== Ubtd1 – Ubiquitin domain-containing protein 1 in Rattus norvegicus [Q68FV8] ==

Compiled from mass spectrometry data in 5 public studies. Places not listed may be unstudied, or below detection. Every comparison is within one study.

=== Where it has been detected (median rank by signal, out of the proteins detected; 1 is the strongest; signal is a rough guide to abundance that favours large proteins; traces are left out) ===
medial prefrontal cortex | no. 2100 of 4500 (1 study)
bone marrow mesenchymal stromal cells | no. 3400 of 7300 (1 study)
cerebellum molecular layer | no. 3400 of 5100 (1 study)
frontal cortex | no. 4400 of 6700 (1 study)

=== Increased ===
membrane-enriched fraction of rat L6 myoblast cell line differentiated into myotubes | 7-day myotubes vs undifferentiated myoblasts | 1.6x (n=3)